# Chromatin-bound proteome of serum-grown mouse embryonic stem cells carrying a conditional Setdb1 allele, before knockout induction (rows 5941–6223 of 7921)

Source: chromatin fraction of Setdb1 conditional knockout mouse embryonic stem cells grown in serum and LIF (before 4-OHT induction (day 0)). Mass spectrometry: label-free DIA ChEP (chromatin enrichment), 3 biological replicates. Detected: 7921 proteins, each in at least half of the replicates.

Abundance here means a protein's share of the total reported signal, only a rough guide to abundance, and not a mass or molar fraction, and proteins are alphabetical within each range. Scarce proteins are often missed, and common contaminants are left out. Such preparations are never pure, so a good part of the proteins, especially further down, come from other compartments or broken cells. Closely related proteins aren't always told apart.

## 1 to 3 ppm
gene_name,protein_name,annotated_in
9430038I01Rik,RIKEN cDNA 9430038I01 gene,
AB010352,cDNA sequence AB010352,
Abcg2,Broad substrate specificity ATP-binding cassette transporter ABCG2,cell membrane and apical cell membrane
Acad11,Acyl-CoA dehydrogenase family member 11,peroxisome and mitochondrion
Acsl5,Long-chain-fatty-acid--CoA ligase 5,mitochondrion and endoplasmic reticulum
Akap10,"A-kinase anchor protein 10, mitochondrial",mitochondrion and membrane
Alkbh1,Nucleic acid dioxygenase ALKBH1,nucleus
Alox5,Polyunsaturated fatty acid 5-lipoxygenase,cytoplasm and nucleus
Alpl,"Alkaline phosphatase, tissue-nonspecific isozyme",cell membrane and extracellular vesicle membrane
Amotl1,Angiomotin-like protein 1,cell junction and tight junction
Ankrd45,Ankyrin repeat domain-containing protein 45,cytoplasm and midbody
Anxa8,Annexin A8,
Apba3,Amyloid-beta A4 precursor protein-binding family A member 3,cytoplasm and perinuclear region
Appbp2,Amyloid protein-binding protein 2,nucleus and cytoplasm
Arpin,Arpin,cell projection and lamellipodium
Asb7,Ankyrin repeat and SOCS box protein 7,nucleus and cytoplasm
Atad1,Outer mitochondrial transmembrane helix translocase,mitochondrion and peroxisome
Atp5pd,"ATP synthase peripheral stalk subunit d, mitochondrial",mitochondrion
Atpaf1,ATP synthase mitochondrial F1 complex assembly factor 1,mitochondrion
Aurkc,Aurora kinase C,nucleus and chromosome
AW551984,Expressed sequence AW551984,
Bckdhb,"2-oxoisovalerate dehydrogenase subunit beta, mitochondrial",mitochondrion
Bloc1s2,Biogenesis of lysosome-related organelles complex 1 subunit 2,cytoplasm and cytoskeleton
Bltp2,Bridge-like lipid transfer protein family member 2,cell membrane and endoplasmic reticulum
Bpgm,Bisphosphoglycerate mutase,
Brme1,Break repair meiotic recombinase recruitment factor 1,chromosome
Cacnb1,Voltage-dependent L-type calcium channel subunit beta-1,cell membrane and sarcolemma
Camk2d,Calcium/calmodulin-dependent protein kinase type II subunit delta,cell membrane and sarcolemma
Capn15,Calpain 15,
Casc3,Protein CASC3,cytoplasm and perinuclear region
Caskin2,Caskin-2,cytoplasm
Ccne1,G1/S-specific cyclin-E1,nucleus
Ccnf,Cyclin-F,nucleus and cytoplasm
Cemip2,Cell surface hyaluronidase,cell membrane
Cep70,Centrosomal protein of 70 kDa,cytoplasm and cytoskeleton
Cep76,Centrosomal protein of 76 kDa,cytoplasm and cytoskeleton
Cfl2,Cofilin-2,nucleus and cytoplasm
Chmp7,Charged multivesicular body protein 7,cytoplasm and nucleus
Ciao2b,Cytosolic iron-sulfur assembly component 2B,nucleus and cytoplasm
Cnnm2,Metal transporter CNNM2,cell membrane
Commd10,COMM domain-containing protein 10,cytoplasm and nucleus
Commd4,COMM domain-containing protein 4,cytoplasm and nucleus
Commd7,COMM domain-containing protein 7,cytoplasmic vesicle
Cox4i1,"Cytochrome c oxidase subunit 4 isoform 1, mitochondrial",mitochondrion
Cpb2,Carboxypeptidase B2,secreted
Crmp1,Dihydropyrimidinase-related protein 1,cytoplasm and cytoskeleton
Cyc1,"Cytochrome c1, heme protein, mitochondrial",mitochondrion
Dcaf6,DDB1- and CUL4-associated factor 6,nucleus
Dctn6,Dynactin subunit 6,cytoplasm and cytoskeleton
Ddhd1,DDHD domain containing 1,
Ddit4,DNA damage-inducible transcript 4 protein,mitochondrion and cytoplasm
Ddt,D-dopachrome decarboxylase,cytoplasm
Def8,Differentially expressed in FDCP 8,
Desi1,palmitoyl-protein hydrolase,
Dhrs11,Dehydrogenase/reductase SDR family member 11,secreted
Dhtkd1,2-oxoadipate dehydrogenase complex component E1,mitochondrion
Dld,"Dihydrolipoyl dehydrogenase, mitochondrial",mitochondrion and nucleus
Dlgap3,Disks large-associated protein 3,cell membrane and postsynaptic density
Dnajb4,DnaJ homolog subfamily B member 4,cytoplasm and cell membrane
Dok1,Docking protein 1,cytoplasm and nucleus
Dph1,2-(3-amino-3-carboxypropyl)histidine synthase subunit 1,nucleus and cytoplasm
Dusp5,Dual specificity protein phosphatase,
Dzip1l,Cilium assembly protein DZIP1L,cytoplasm and cytoskeleton
Echdc2,"Enoyl-CoA hydratase domain-containing protein 2, mitochondrial",mitochondrion
Eci2,Enoyl-CoA delta isomerase 2,mitochondrion and peroxisome
Eef1akmt4,EEF1A lysine methyltransferase 4,
Egr1,Early growth response protein 1,nucleus and cytoplasm
Elk3,ETS domain-containing protein Elk-3,nucleus
Elmod2,ELMO domain-containing protein 2,
Elp5,Elongator complex protein 5,nucleus and cytoplasm
Enoph1,Enolase-phosphatase E1,cytoplasm and nucleus
Ephx1,Epoxide hydrolase 1,microsome membrane and endoplasmic reticulum
Eps15,Epidermal growth factor receptor substrate 15,cytoplasm and cell membrane
Erp29,Endoplasmic reticulum resident protein 29,endoplasmic reticulum and melanosome
Etv3,ETS translocation variant 3,nucleus
Evpl,Envoplakin,cell junction and desmosome
Exoc6,Exocyst complex component 6,cytoplasm and perinuclear region
Fat1,FAT atypical cadherin 1,
Fbxl17,F-box/LRR-repeat protein 17,cytoplasm and nucleus
Gata6,Transcription factor GATA-6,nucleus
Gemin8,Gem-associated protein 8,nucleus and gem
Gga3,ADP-ribosylation factor-binding protein GGA3,Golgi and endosome membrane
Ggcx,Vitamin K-dependent gamma-carboxylase,endoplasmic reticulum
Gipc2,PDZ domain-containing protein GIPC2,cytoplasm
Gm14322,Predicted gene 14418,
Gm4924,Predicted gene 4924,
Gpn3,GPN-loop GTPase 3,
Grip1,Glutamate receptor-interacting protein 1,membrane and cytoplasmic vesicle
Gtpbp10,GTP-binding protein 10,nucleus and nucleolus
Guf1,"Translation factor Guf1, mitochondrial",mitochondrion
Hectd3,E3 ubiquitin-protein ligase HECTD3,cytoplasm and perinuclear region
Herc1,HECT and RLD domain containing E3 ubiquitin protein ligase family member 1,
Hsd17b8,(3R)-3-hydroxyacyl-CoA dehydrogenase,mitochondrion
Ift81,Intraflagellar transport protein 81 homolog,cell projection and cilium
Ints6l,Integrator complex subunit 6-like,
Irgq,Immunity-related GTPase family Q protein,lysosome and cytoplasmic vesicle
Itfg2,KICSTOR complex protein ITFG2,lysosome
L2hgdh,"L-2-hydroxyglutarate dehydrogenase, mitochondrial",mitochondrion
L3hypdh,Trans-L-3-hydroxyproline dehydratase,
Lamb2,Laminin subunit beta-2,secreted and extracellular space
Lins1,Protein Lines homolog 1,
Lnpk,Endoplasmic reticulum junction formation protein lunapark,endoplasmic reticulum
Map1a,Microtubule-associated protein 1A,cytoplasm and cytoskeleton
Mapk8ip3,C-Jun-amino-terminal kinase-interacting protein 3,cytoplasm and Golgi
Mapk9,Mitogen-activated protein kinase 9,cytoplasm and nucleus
Mecr,"Enoyl-[acyl-carrier-protein] reductase, mitochondrial",mitochondrion
Mettl27,Methyltransferase like 27,
Miip,Migration and invasion-inhibitory protein,
Mkrn1,E3 ubiquitin-protein ligase makorin-1,
Mpp2,MAGUK p55 subfamily member 2,cell projection and dendrite
Mrpl28,Large ribosomal subunit protein bL28m,mitochondrion
Mrpl43,Large ribosomal subunit protein mL43,
Mrpl58,Large ribosomal subunit protein mL62,mitochondrion
Mrps12,Small ribosomal subunit protein uS12m,mitochondrion
Mrps33,Small ribosomal subunit protein mS33,mitochondrion
Mtco2,Cytochrome c oxidase subunit 2,mitochondrion
Mtfr1l,Mitochondrial fission regulator 1-like,mitochondrion
Mtx1,Metaxin-1,
Naif1,Nuclear apoptosis-inducing factor 1,nucleus
Ndufa2,NADH dehydrogenase [ubiquinone] 1 alpha subcomplex subunit 2,mitochondrion
Ndufa5,NADH dehydrogenase [ubiquinone] 1 alpha subcomplex subunit 5,mitochondrion
Ndufs3,"NADH dehydrogenase [ubiquinone] iron-sulfur protein 3, mitochondrial",mitochondrion
Ndufs7,"NADH dehydrogenase [ubiquinone] iron-sulfur protein 7, mitochondrial",mitochondrion
Nhsl3,NHS-like protein 3,
Nipsnap2,Protein NipSnap homolog 2,mitochondrion and cytoplasm
Nkiras2,NF-kappa-B inhibitor-interacting Ras-like protein 2,cytoplasm
Nkx2-8,Homeobox protein Nkx-2.8,nucleus
Nopchap1,NOP protein chaperone 1,nucleus
Nudt10/Nudt11,Diphosphoinositol polyphosphate phosphohydrolase 3-alpha,cytoplasm
Nudt2,Bis(5'-nucleosyl)-tetraphosphatase [asymmetrical],
Numb,Protein numb homolog,cell membrane and endosome membrane
Oas1a,2'-5'-oligoadenylate synthase 1A,cytoplasm and mitochondrion
Ooep,Oocyte-expressed protein homolog,cytoplasm and nucleus
Osbpl2,Oxysterol-binding protein-related protein 2,cytoplasm and cytosol
Ostc,Oligosaccharyltransferase complex subunit OSTC,endoplasmic reticulum and membrane
Parp9,Protein mono-ADP-ribosyltransferase PARP9,cytoplasm and cytosol
Pdia5,Protein disulfide-isomerase A5,endoplasmic reticulum
Pdp2,"[Pyruvate dehydrogenase [acetyl-transferring]]-phosphatase 2, mitochondrial",mitochondrion
Pdzd11,PDZ domain-containing protein 11,cytoplasm and cell junction
Pex1,Peroxisomal ATPase PEX1,cytoplasm and cytosol
Pex13,Peroxisomal membrane protein PEX13,peroxisome
Pex5,Peroxisomal targeting signal 1 receptor,cytoplasm and cytosol
Pigs,GPI-anchor transamidase component PIGS,endoplasmic reticulum
Plek,Pleckstrin,
Plek2,Pleckstrin-2,cell projection and lamellipodium membrane
Plod2,procollagen-lysine 5-dioxygenase,
Polg,DNA polymerase subunit gamma-1,mitochondrion
Prag1,Inactive tyrosine-protein kinase PRAG1,cytoplasm and nucleus
Prkd2,Serine/threonine-protein kinase D2,cytoplasm and cell membrane
Ptdss1,Phosphatidylserine synthase 1,endoplasmic reticulum
Rab31,Ras-related protein Rab-31,early endosome and Golgi
Rabepk,Rab9 effector protein with kelch motifs,cytoplasm and endosome membrane
Rala,Ras-related protein Ral-A,cell membrane and cleavage furrow
Rasa4,Ras GTPase-activating protein 4,cytoplasm and cytosol
Rcbtb1,Regulator of chromosome condensation (RCC1) and BTB (POZ) domain containing protein 1,
Rell1,RELT-like protein 1,cell membrane
Rer1,Protein RER1,Golgi
Rhot1,Mitochondrial Rho GTPase 1,mitochondrion
Ribc1,RIB43A-like with coiled-coils protein 1,cytoplasm and cytoskeleton
Rictor,Rapamycin-insensitive companion of mTOR,cell membrane and endoplasmic reticulum
Rnf141,RING finger protein 141,membrane
Rnf41,E3 ubiquitin-protein ligase NRDP1,
Rnf6,E3 ubiquitin-protein ligase RNF6,nucleus and cytoplasm
Rwdd2a,RWD domain-containing protein 2A,
Sall3,Sal-like protein 3,nucleus
Sesn3,Sestrin-3,cytoplasm
Sik1,Serine/threonine-protein kinase SIK1,cytoplasm and nucleus
Six5,Homeobox protein SIX5,nucleus
Slc20a2,Sodium-dependent phosphate transporter 2,cell membrane and apical cell membrane
Slc26a2,Sulfate transporter,cell membrane and apical cell membrane
Slc27a4,Long-chain fatty acid transport protein 4,endoplasmic reticulum
Smg9,Nonsense-mediated mRNA decay factor SMG9,
Spg7,Mitochondrial inner membrane m-AAA protease component paraplegin,mitochondrion
Stx18,Syntaxin-18,endoplasmic reticulum and Golgi
Sulf2,Extracellular sulfatase Sulf-2,endoplasmic reticulum and Golgi
Syn1,Synapsin-1,synapse and Golgi
Tceal9,Transcription elongation factor A protein-like 9,nucleus
Tfg,TFG protein,
Tiam1,T cell lymphoma invasion and metastasis 1,
Tmf1,TATA element modulatory factor,cytoplasm and nucleus
Tram1,Translocating chain-associated membrane protein 1,endoplasmic reticulum
Trdmt1,tRNA (cytosine(38)-C(5))-methyltransferase,cytoplasm
Trim3,Tripartite motif-containing protein 3,cytoplasm and early endosome
Uba5,Ubiquitin-like modifier-activating enzyme 5,cytoplasm and nucleus
Unc119,Protein unc-119 homolog A,cytoplasm and cytoskeleton
Unk,RING finger protein unkempt homolog,cytoplasm
Uqcrb,Cytochrome b-c1 complex subunit 7,mitochondrion
Uvssa,UV-stimulated scaffold protein A,chromosome
Vps26c,Vacuolar protein sorting-associated protein 26C,endosome
Vps50,Syndetin,recycling endosome and membrane
Vps8,Vacuolar protein sorting-associated protein 8 homolog,
Wdfy2,WD repeat and FYVE domain-containing protein 2,endosome and early endosome
Wdfy3,WD repeat and FYVE domain-containing protein 3,nucleus and cytoplasm
Wdr24,GATOR2 complex protein WDR24,lysosome
Wdr81,WD repeat-containing protein 81,early endosome membrane and late endosome membrane
Zbtb22,Zinc finger and BTB domain-containing protein 22,nucleus
Zfp1008,Zinc finger protein 1008,
Zfp157,Zinc finger protein 157,
Zfp185,Zinc finger protein 185,
Zfp202,Zinc finger protein 202,
Zfp235,Zinc finger protein 235,
Zfp386,Zinc finger protein 386 (Kruppel-like),
Zfp51,Zinc finger protein 51,
Zfp599,Zinc finger protein 599,
Zfp867,Zinc finger protein 867,
Zfyve27,Protrudin,recycling endosome membrane and endoplasmic reticulum
Znf32,Zinc finger protein 32,nucleus
Znf579,Zinc finger protein 579,nucleus
Znf664,Zinc finger protein 664,nucleus
Zscan2,Zinc finger and SCAN domain-containing protein 2,nucleus
Zswim6,Zinc finger SWIM domain-containing protein 6,
Zswim8,Zinc finger SWIM domain-containing protein 8,cytoplasm and cytosol
Zyg11a,"Zyg-11 family member A, cell cycle regulator",

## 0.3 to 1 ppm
gene,protein,annotated_in
Abcb6,ATP-binding cassette sub-family B member 6,cell membrane and mitochondrion
Alpk3,Alpha-protein kinase 3,nucleus
Amotl2,Angiomotin-like protein 2,recycling endosome and cytoplasm
Brsk2,BR serine/threonine kinase 2,
Btf3,Transcription factor BTF3,cytoplasm and nucleus
Camk1d,Calcium/calmodulin-dependent protein kinase type 1D,cytoplasm and nucleus
Cbr4,3-oxoacyl-[acyl-carrier-protein] reductase,mitochondrion
Ccsap,"Centriole, cilia and spindle-associated protein",cytoplasm and cytoskeleton
Cdadc1,Cytidine and dCMP deaminase domain-containing protein 1,cytoplasm and nucleus
Ctu1,Cytoplasmic tRNA 2-thiolation protein 1,cytoplasm
Dalrd3,DALR anticodon-binding domain-containing protein 3,
Dapp1,Dual adapter for phosphotyrosine and 3-phosphotyrosine and 3-phosphoinositide,cytoplasm and membrane
Dhdds,Dehydrodolichyl diphosphate synthase complex subunit Dhdds,endoplasmic reticulum
Dipk2a,Divergent protein kinase domain 2A,Golgi and cytoplasmic vesicle
Edem3,ER degradation-enhancing alpha-mannosidase-like protein 3,endoplasmic reticulum
Epn1,Epsin-1,cytoplasm and cell membrane
Ethe1,"Persulfide dioxygenase ETHE1, mitochondrial",cytoplasm and nucleus
Fam222b,Protein FAM222B,
Fastkd1,"FAST kinase domain-containing protein 1, mitochondrial",mitochondrion
Fastkd5,"FAST kinase domain-containing protein 5, mitochondrial",mitochondrion
Fcho2,F-BAR domain only protein 2,membrane and clathrin-coated pit
Foxred1,FAD-dependent oxidoreductase domain-containing protein 1,mitochondrion
Gmpr,GMP reductase 1,
Gpatch3,G patch domain-containing protein 3,nucleus and cytoplasm
Hsf5,Heat shock factor protein 5,nucleus and chromosome
Inf2,Inverted formin-2,cytoplasm and perinuclear region
Iscu,Iron-sulfur cluster assembly enzyme ISCU,mitochondrion
Jdp2,Jun dimerization protein 2,nucleus
Lias,"Lipoyl synthase, mitochondrial",mitochondrion
Mbnl1,Muscleblind like splicing regulator 1,
Mob4,MOB-like protein phocein,
Mrps28,Small ribosomal subunit protein bS1m,mitochondrion
Mtus1,Microtubule-associated tumor suppressor 1 homolog,mitochondrion and Golgi
Naxd,ATP-dependent (S)-NAD(P)H-hydrate dehydratase,mitochondrion
Ncoa7,Nuclear receptor coactivator 7,nucleus
Nek4,Serine/threonine-protein kinase Nek4,cytoplasm and cell projection
Numbl,Numb-like protein,cytoplasm
Ogfod3,2-oxoglutarate and iron-dependent oxygenase domain-containing protein 3,membrane
Pbx3,Pre-B-cell leukemia transcription factor 3,nucleus
Pecr,Peroxisomal trans-2-enoyl-CoA reductase,peroxisome
Pkd2,Polycystin-2,cell projection and cilium membrane
Prpsap2,Phosphoribosyl pyrophosphate synthase-associated protein 2,
Rab24,Ras-related protein Rab-24,cytoplasm and cytosol
Rab5b,Ras-related protein Rab-5B,cell membrane and early endosome membrane
Rabl2,Rab-like protein 2A,
Rex1bd,Required for excision 1-B domain-containing protein,
Rpp14,Ribonuclease P protein subunit p14,nucleus and nucleolus
Rpusd4,"Pseudouridylate synthase RPUSD4, mitochondrial",mitochondrion and nucleus
Scrn3,Secernin-3,
Slc35f2,Solute carrier family 35 member F2,membrane
Smg5,Nonsense-mediated mRNA decay factor SMG5,cytoplasm and nucleus
Srd5a3,Polyprenal reductase,endoplasmic reticulum
Srebf2,Sterol regulatory element-binding protein 2,endoplasmic reticulum and Golgi
Stam,Signal transducing adapter molecule 1,cytoplasm and early endosome membrane
Stxbp3,Syntaxin-binding protein 3,cytoplasm and cytosol
Synm,Synemin,cytoplasm and cytoskeleton
Sytl1,Synaptotagmin-like 1,
Tcf15,Transcription factor 15,nucleus
Tec,Tyrosine-protein kinase Tec,cytoplasm and cell membrane
Tfb2m,"Dimethyladenosine transferase 2, mitochondrial",mitochondrion
Tgm2,Protein-glutamine gamma-glutamyltransferase 2,cytoplasm and cytosol
Thg1l,Probable tRNA(His) guanylyltransferase,cytoplasm and mitochondrion
Timp3,Metalloproteinase inhibitor 3,secreted and extracellular space
Tmed7,Transmembrane p24 trafficking protein 7,
Tnrc18,Trinucleotide repeat-containing gene 18 protein,
Tti2,TELO2-interacting protein 2,
Ubxn2b,UBX domain-containing protein 2B,nucleus and cytoplasm
Wdr47,WD repeat-containing protein 47,cytoplasm and cytoskeleton
Zc3hav1l,Zinc finger CCCH-type antiviral protein 1-like,
Zfp13,Transcriptional repressor Rhit,nucleus